== Fam126a (Family with sequence similarity 126, member A), Rattus norvegicus ==

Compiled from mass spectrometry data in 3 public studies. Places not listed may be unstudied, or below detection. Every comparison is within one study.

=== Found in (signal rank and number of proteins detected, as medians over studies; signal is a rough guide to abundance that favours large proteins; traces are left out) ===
• left ventricle  rank 3000 of 5400 (1 study)
• right atrium  rank 3200 of 5700 (1 study)
• heart  rank 3500 of 6700 (1 study)
• left atrium  rank 3300 of 5600 (1 study)
• right ventricle  rank 3200 of 5300 (1 study)
• neurointermediate lobe of pituitary  rank 4500 of 6800 (1 study)